Title: Thioredoxin-disulfide reductase (TXNRD1), Gallus gallus [A0A1D5P6P3]

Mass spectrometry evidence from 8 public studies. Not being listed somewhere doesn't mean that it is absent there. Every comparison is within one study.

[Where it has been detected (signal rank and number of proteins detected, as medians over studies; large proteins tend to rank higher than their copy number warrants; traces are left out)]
  bursa of Fabricius (Gallus gallus with Reticuloendotheliosis virus)  no. 550 of 5600 (1 study)
  brain  no. 2200 of 6300 (1 study)
  DT40 cells  no. 2400 of 5100 (2 studies, 2100 to 2700)
  liver  no. 2700 of 5300 (1 study)
  midbrain  no. 3200 of 5800 (1 study)
  chondrogenic micromass culture  no. 3600 of 5900 (1 study)

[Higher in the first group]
  day 15 vs day 1 of chondrogenic culture, in chondrogenic micromass cultures from chicken embryonic limb bud chondroprogenitor cells: 38× (n=3)
  day 6 vs day 1 of chondrogenic culture, in chondrogenic micromass cultures from chicken embryonic limb bud chondroprogenitor cells: 1.7× (n=3)

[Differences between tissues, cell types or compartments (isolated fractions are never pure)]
  migrasomes (collagen) vs cell body, in Gallus gallus embryo cells: 2.7× lower (n=3)
  migrasomes (trypsin) vs cell body, in Gallus gallus embryo cells: 1.9× lower (n=2)